## Drosophila melanogaster lectin-46Cb, AT03573p [Q7JY62]

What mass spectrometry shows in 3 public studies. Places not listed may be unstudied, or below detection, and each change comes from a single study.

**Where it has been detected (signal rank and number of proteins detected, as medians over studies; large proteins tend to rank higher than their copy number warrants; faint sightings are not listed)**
- male accessory gland  no. 21 of 1500 (1 study)
- female reproductive tract  no. 120 of 1700 (1 study)
- testis  no. 2400 of 5700 (1 study)

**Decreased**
- reproductive tract of adult mated female Drosophila melanogaster with ovaries removed | mating with iab-6cocu males vs mating with wild-type males | 3.2x (n=5)
- dissected guts of adult male Drosophila melanogaster | P. entomophila infection (6 h) vs uninfected | 4x (n=5)
- dissected guts of adult male Drosophila melanogaster | P. entomophila infection (16 h) vs uninfected | 3.2x (n=5)